# SC5D – Lathosterol oxidase, Homo sapiens

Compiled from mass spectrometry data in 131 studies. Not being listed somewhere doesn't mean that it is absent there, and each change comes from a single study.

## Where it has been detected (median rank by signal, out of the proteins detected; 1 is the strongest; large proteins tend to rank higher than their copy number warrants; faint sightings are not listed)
IMR-90 cells	no. 860 of 7500 (1 study)
telencephalic organoids	no. 1500 of 5900 (1 study)
neurons	no. 1700 of 5800 (1 study)
double-positive cells	no. 1700 of 5800 (1 study)
ovarian tumor	no. 2300 of 8900 (1 study)
Huh7 cells (Homo sapiens with Severe acute respiratory syndrome coronavirus 2)	no. 2200 of 7600 (1 study)
metastatic pancreatic ductal adenocarcinoma tumor	no. 2100 of 7000 (1 study)
embryoid bodies	no. 2200 of 7200 (1 study)
293T cells	no. 2300 of 7600 (1 study)
293T cells (Homo sapiens with Severe acute respiratory syndrome coronavirus 2)	no. 2400 of 7600 (1 study)
iPSC-derived midbrain dopaminergic neurons	no. 2400 of 6800 (2 studies, 2000 to 2800)
colon organoids	no. 2500 of 7500 (1 study)
iPSC-derived cardioids	no. 2100 of 4600 (1 study)
Calu-3 cells	no. 2700 of 7400 (1 study)
articular chondrocytes	no. 2800 of 7200 (1 study)
intestinal organoid monolayers (Homo sapiens with microbial community)	no. 2600 of 6300 (1 study)
embryonic stem cells	no. 3300 of 9000 (3 studies, 3000 to 6200)
A673 cells	no. 2800 of 6300 (1 study)
Caco-2 cells	no. 2300 of 4500 (3 studies, 680 to 3000)
N/TERT-1 keratinocytes	no. 2900 of 6900 (1 study)
Caco-2 cells (Homo sapiens with Severe acute respiratory syndrome coronavirus 2)	no. 2700 of 5900 (2 studies, 2300 to 3100)
iPSC-derived cardiomyocytes	no. 3300 of 8800 (2 studies, 2900 to 3700)
induced pluripotent stem cells	no. 3200 of 7900 (4 studies, 1300 to 4800)
3D bone model	no. 2200 of 3300 (1 study)
neural stem cells	no. 3600 of 8400 (2 studies, 2500 to 4700)
liver spheroids	no. 3100 of 5900 (1 study)
Huh7 cells (Homo sapiens with SARS coronavirus)	no. 3200 of 6500 (1 study)
iPSC-derived neural cells	no. 3700 of 8300 (1 study)
SK-N-BE(2)-C cells	no. 2800 of 4700 (1 study)
Huh7 cells	no. 3600 of 7600 (3 studies, 2100 to 4600)
neural progenitor cells	no. 3300 of 6500 (2 studies, 2100 to 4600)
HepG2 cells	no. 3600 of 7500 (6 studies, 2900 to 6300)
hepatocytes	no. 2600 of 3900 (2 studies, 2300 to 3000)
liver	no. 3600 of 7000 (3 studies, 3300 to 4000)
prostate cancer cells	no. 4200 of 9600 (1 study)
CD4+ T cells	no. 3800 of 7700 (1 study)
SK-OV-3 cells	no. 3000 of 4800 (1 study)
cortical organoids	no. 3100 of 4900 (1 study)
HEK293 cells	no. 3900 of 7600 (8 studies, middle half 3700 to 4600)
GSC456 glioblastoma stem cells	no. 3700 of 7000 (1 study)
stem cell-derived cerebral organoids	no. 3400 of 5600 (1 study)
Huh7 cells (Homo sapiens with MERS coronavirus)	no. 3800 of 6900 (1 study)
Calu-3 cells (Homo sapiens with Severe acute respiratory syndrome coronavirus 2)	no. 4000 of 7400 (2 studies, 3400 to 4500)
Ramos cells	no. 3800 of 6800 (1 study)
HEK293T cells	no. 4300 of 8600 (5 studies, 3500 to 5400)
iPSC-derived neuronal cells	no. 4300 of 7600 (1 study)
PANC-1 cells	no. 4300 of 7600 (2 studies, 3500 to 5200)
VL-17A cells	no. 3900 of 6100 (1 study)
MDA-MB-231 cells	no. 4500 of 7900 (2 studies, 3700 to 5300)
EBC-1 cells	no. 4400 of 7100 (1 study)
iPSC-derived astrocytes (Homo sapiens with JC polyomavirus)	no. 4600 of 7600 (1 study)
HAP1 cells	no. 4600 of 7200 (3 studies, 4000 to 6400)
HCT116 cells	no. 4800 of 7800 (1 study)
induced neurons	no. 4800 of 8000 (2 studies, 3100 to 6500)
U2OS cells	no. 4400 of 6700 (1 study)
cultured breast cell line	no. 4500 of 6900 (1 study)
LNCaP AI cells	no. 4500 of 6700 (1 study)
Merkel cell carcinoma xenograft tumor (Homo sapiens with Mus musculus)	no. 5600 of 11000 (1 study)
U937 cells	no. 4700 of 7300 (1 study)
Ishikawa cells	no. 4500 of 6800 (1 study)
cerebral organoids	no. 4900 of 7700 (2 studies, 4700 to 5000)
skin organoid epidermis	no. 4700 of 7100 (1 study)
Jurkat cells	no. 5300 of 8800 (2 studies, 5000 to 5700)
MV4-11 cells	no. 5100 of 8100 (2 studies, 4600 to 5600)
kidney tubular epithelial cells	no. 5600 of 9200 (1 study)
foreskin fibroblasts	no. 4900 of 7200 (1 study)
HT-1080 cells	no. 5500 of 8900 (1 study)
gastric cancer cell lines	no. 5100 of 7500 (1 study)
MDA-MB-468 cells	no. 6100 of 11000 (1 study)
OCI-Ly1 cells	no. 5400 of 7900 (1 study)
BT-20 cells	no. 5500 of 8100 (1 study)
T-REx-293 cells	no. 6000 of 8900 (1 study)
SH-SY5Y cells	no. 6200 of 9400 (3 studies, 5000 to 6600)
prefrontal cortex	no. 5900 of 8500 (1 study)
1321N1 cells	no. 7100 of 11000 (1 study)

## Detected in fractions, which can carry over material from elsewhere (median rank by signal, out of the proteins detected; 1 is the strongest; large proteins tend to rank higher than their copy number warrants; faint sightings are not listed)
IMR-90 cells, soluble fraction	no. 370 of 7100 (1 study)
HEK293T cells, SEC61b-positive ER membrane vesicles	no. 220 of 1700 (1 study)
HEK293T cells, REEP5-positive ER membrane vesicles	no. 470 of 3700 (1 study)
ARPE-19 cells, late endosomes	no. 420 of 2400 (1 study)
HEK293T cells, microsomes	no. 1300 of 5600 (1 study)

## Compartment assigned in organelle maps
endoplasmic reticulum	U2OS cells, THP-1 cells, iNeurons
nuclear outer membrane-endoplasmic reticulum membrane network	HEK293 cells

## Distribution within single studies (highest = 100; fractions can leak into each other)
T47D cells 100, BT-20 cells 56, CAL-51 cells 53, HCC1419 cells 52, down to MDA-MB-157 cells 33
embryoid bodies 100, induced pluripotent stem cells 81, foreskin fibroblasts 28
COG-LL-356h cells 100, CCRF-HSB-2 cells 97, PEER cells 97, HAL-01 cells 89, down to KARPAS-45 cells 24
HEK293T cells 100, CAL-33 cells 79, SK-N-AS cells 31, Jurkat cells 30
fractions of HEK293T cells: REEP5-positive ER membrane vesicles 100, microsomes 11, whole 4
fractions of HEK293T cells: SEC61b-positive ER membrane vesicles 100, microsomes 16, whole 9

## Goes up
primary B cells isolated from human peripheral blood and cultured | EBV infection (2 days) vs uninfected | 2.4× (n=3)
primary B cells isolated from human peripheral blood and cultured | EBV infection (4 days) vs uninfected | 2.4× (n=3)
primary B cells isolated from human peripheral blood and cultured | EBV infection (7 days) vs uninfected | 2.6× (n=3)
primary B cells isolated from human peripheral blood and cultured | EBV infection (14 days) vs uninfected | 2.7× (n=3)
primary B cells isolated from human peripheral blood and cultured | EBV infection (28 days) vs uninfected | 3.8× (n=3)
primary human intrahepatic cholangiocytes grown in culture | 0.3 µM Compound X (18 h) vs DMSO vehicle | 3× (n=3)
primary human intrahepatic cholangiocytes grown in culture | 1 µM Compound X (18 h) vs DMSO vehicle | 3.1× (n=3)
differentiated epithelial cells of human colon organoids grown in vitro vs stem cells of human colon organoids grown in vitro | differentiated cells vs stem cells | 3× (n=3)
goblet cells of human colon organoids grown in vitro vs stem cells of human colon organoids grown in vitro | goblet cells vs stem cells | 1.6× (n=3)
cultured human cells | covalent PIN1 inhibitor CL41 vs DMSO | 1.3× (n=2)
cultured human cells | covalent PIN1 inhibitor CL71 vs DMSO | 1.5× (n=2)
cultured human cells (FamC set) | Torin plus ATR inhibitor vs Torin alone | 1.7× (n=4)
human HCT116 cells with auxin-inducible degron-tagged UPF1 | auxin-induced UPF1 depletion (12 h) vs DMSO | 1.9× (n=3)
human HCT116 cells with auxin-inducible degron-tagged UPF1 | auxin-induced UPF1 depletion (15 h) vs DMSO | 1.9× (n=5)
human HCT116 cells with auxin-inducible degron-tagged UPF1 | auxin-induced UPF1 depletion (18 h) vs DMSO | 2.1× (n=5)
human HCT116 cells with auxin-inducible degron-tagged UPF1 | auxin-induced UPF1 depletion (24 h) vs DMSO | 2.7× (n=4)
human HEK293T cells | chronic heat stress 39 °C for 1 day vs 37 °C, wild type | 2× (n=3)
human HEK293T cells | chronic heat stress 39 °C for 4 days vs 37 °C, wild type | 1.7× (n=3)
human HEK293T cells | chronic heat stress 39 °C for 4 days vs 37 °C, Hsp90α knockout | 1.5× (n=3)
immature hepatocytes (day 16 of differentiation) derived from human embryonic stem cells | HNF4A DNA-binding domain deletion vs wild type, at day 16 | quantified only in Day 16 DBD mutant (n=4)
human HT-1080 fibrosarcoma cells | elesclomol with CuCl2 vs vehicle (DMSO) | 1.4× (n=3)
human HT-1080 fibrosarcoma cells | RSL3 vs vehicle (DMSO) | 1.8× (n=3)
proliferative early-passage human IMR90 lung fibroblasts | Inflachromene (5 days) vs untreated | 1.8× (n=3)
proliferative early-passage human IMR90 lung fibroblasts | serum starvation (0.01% FBS, 1 day) vs complete medium | 3× (n=3)
human Ff-I01 iPSCs differentiated into hepatocyte-like cells in 2D culture | day 9 of differentiation vs day 0 iPSCs | 2.1× (n=3)
human Ff-I01 iPSCs differentiated into hepatocyte-like cells in 2D culture | day 13 of differentiation vs day 0 iPSCs | 1.9× (n=3)
human Ff-I01 iPSCs differentiated into hepatocyte-like cells in 2D culture | day 17 of differentiation vs day 0 iPSCs | 4× (n=2)
human Ff-I01 iPSCs differentiated into hepatocyte-like cells in 2D culture | day 21 of differentiation vs day 0 iPSCs | 3.6× (n=3)
human LNCaP cells grown in charcoal-stripped serum medium | 10 nM R1881 vs ethanol vehicle | 2.7× (n=3)
human MCF7 breast cancer cells | co-culture with MDA-MB-231 cells (24 h, Transwell) vs culture alone | 1.3× (n=3)
human MDA-MB-231 breast cancer cells | palbociclib (7 days) vs DMSO, in serum-containing medium | 1.6× (n=2)
human MDA-MB-231 breast cancer cells | WEHI-092 (6 h) vs DMSO | 1.6× (n=5)
human MDA-MB-231 triple-negative breast cancer cells | radioresistant vs parental (radiosensitive) | 1.5× (n=3)
human PANC-1 pancreatic cancer cells | RMC-7977 (168 h) vs DMSO | 2× (n=3)
pancreatic cells differentiated in vitro from human embryonic stem cell line HUES8 | day 59 duct-like organoids vs day 13 pancreatic progenitors | 1.8× (n=3)
human PaTu-8988T pancreatic cancer cells | 5 uM brequinar (24 h) vs DMSO | 1.8× (n=3)
human PSN1 pancreatic cancer cells | JNJ-64619178 plus indisulam (96 h) vs DMSO | 2.5× (n=8)
human ReNcell neural stem cells differentiated into neurons | day 18 vs day 0 of neuronal induction, 3D culture | 1.6× (n=2)
human induced pluripotent stem cell-derived retinal pigment epithelium monolayers | 12 h after enzymatic dissociation vs undissociated monolayer | 1.3× (n=3)
in vitro differentiated human SGBS adipocytes | 10 µM TCBPS vs DMSO (4 days) | 1.5× (n=4)
in vitro differentiated human SGBS adipocytes | rosiglitazone vs DMSO (8 days) | 1.5× (n=3)
in vitro differentiated human SGBS adipocytes | 10 µM TBBPS vs DMSO (8 days) | 2× (n=4)
in vitro differentiated human SGBS adipocytes | 10 µM TCBPS vs DMSO (8 days) | 1.9× (n=4)
human SU-DHL-6 diffuse large B cell lymphoma cells | DOT1L inhibitor plus EZH2 inhibitor vs DMSO | 1.6× (n=4)

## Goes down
human Calu-3 cells | SARS-CoV-2 infection (24 h) vs mock | 1.6× (n=3)
human Calu-3 lung adenocarcinoma cells | alpha variant SARS-CoV-2 (7 days) vs not infected | 1.3× (n=3)
cultured human cells (FamC set) | Torin vs DMSO | 1.8× (n=4)
cultured human cells | FBL knockdown vs scrambled control, 96 h | 1.4× (n=3)
human neural stem cells differentiated in culture for 14 days vs human neural stem cells in culture | 14 days of differentiation (PBS) vs undifferentiated | 1.6× (n=3)
human HEK293 cells | BI03058451 (1 µM, 24 h) vs DMSO | 2.1× (n=3)
human HEK293 cells | cycloheximide (100 µg/ml, 24 h) vs DMSO | 2× (n=3)
human HEK293 cells | CC-885 (1 µM, 24 h) vs DMSO | 1.9× (n=3)
human HT29 colorectal cancer cells | PHD2 and GSTP1 double knockout vs control | 1.7× (n=3)
proliferative early-passage human IMR90 lung fibroblasts | hydrogen peroxide (2 h, lysed 24 h later) vs untreated | 1.6× (n=3)
human hiPSC-derived Ngn2-induced neurons vs human hiPSCs | Ngn2-induced neurons (18 days) vs hiPSCs | 2.1× (n=2)
human NCI-H1944 lung adenocarcinoma cells | IFN-γ (24 h) vs no IFN-γ, both with PTP4A1 siRNA | 1.4× (n=3)
human SK-N-BE2 neuroblastoma cells expressing Cas9 | MPP8 knockout vs non-targeting control | quantified only in NTC control (n=3)
human pluripotent stem cells differentiating into cerebral organoids | 4 days vs 0 min of differentiation | 2× (n=4)
human pluripotent stem cells differentiating into cerebral organoids | 8 days vs 0 min of differentiation | 1.9× (n=4)
human SW620 colorectal adenocarcinoma cells vs human SW480 colorectal adenocarcinoma cells | SW620 vs SW480 cells | 1.6× (n=3)

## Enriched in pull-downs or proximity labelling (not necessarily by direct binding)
anti-FLAG pull-downs from human HaCaT keratinocytes expressing FLAG-tagged dengue virus envelope protein | wild-type envelope pull-down vs control pull-down | quantified only in HaCaT WT E (n=3)
anti-FLAG pull-downs from human HaCaT keratinocytes expressing FLAG-tagged dengue virus envelope protein | E273T envelope pull-down vs control pull-down | quantified only in HaCaT E273T (n=3)
anti-GFP BiCAP pull-downs from human HEK293T cells co-expressing V1 and V2 constructs | FAM134B BiCAP pull-down vs control vector pull-down, both with Torin 1 | quantified only in FAM134B Torin (n=3)
streptavidin pull-downs of biotinylated proteins from human HEK293 T-REx cells expressing miniTurboID-V5 | PRICKLE2 miniTurboID vs miniTurboID alone | 3.1× (n=5)
streptavidin pull-downs of biotinylated proteins from human HEK293 T-REx cells expressing miniTurboID-V5 | PRICKLE3 miniTurboID vs miniTurboID alone | 3.5× (n=5)
anti-FLAG pull-downs from human Huh7 cells expressing FLAG-tagged dengue virus envelope protein | wild-type envelope pull-down vs control pull-down | quantified only in Huh7 WT E (n=3)
anti-FLAG pull-downs from human Huh7 cells expressing FLAG-tagged dengue virus envelope protein | E273T envelope pull-down vs control pull-down | quantified only in Huh7 E273T (n=3)
streptavidin pull-downs of miniTurbo proximity labelling in human KBM7 cells | APH1A-miniTurbo pull-down vs GFP-miniTurbo, both DMSO | 5.7× (n=3)
streptavidin pull-downs from human embryonic stem cell-derived ventricular cardiomyocytes | ZNF436-TurboID pull-down vs GFP control pull-down, both with biotin | quantified only in ZNF436 bait (n=2)

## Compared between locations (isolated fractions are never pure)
Homo sapiens | fibroblasts vs iPSCs | 2.8× lower (n=3)
human HEK293T cells expressing cleavable epitope-tagged REEP5 | microsomes vs cell lysate | 2.4× higher (n=3)
human HEK293T cells expressing cleavable epitope-tagged SEC61b | microsomes vs cell lysate | 1.6× higher (n=3)
Homo sapiens | hiPS cells vs HEK293 cells, both carrying inducible KRAB-dCas9 | 11× higher (n=3)
human neural stem cells | nucleus vs cytosol | 1.9× higher (n=4)
Homo sapiens | hSYN1::dTomato+ neurons vs SOX2::EGFP+ progenitors at day 60 | 1.5× higher (n=3)
Homo sapiens | hSYN1::dTomato+ neurons vs SOX2::EGFP+ progenitors at day 90 | 1.4× higher (n=3)
Homo sapiens | hSYN1::dTomato+ neurons vs SOX2::EGFP+ progenitors at day 120 | 1.4× higher (n=3)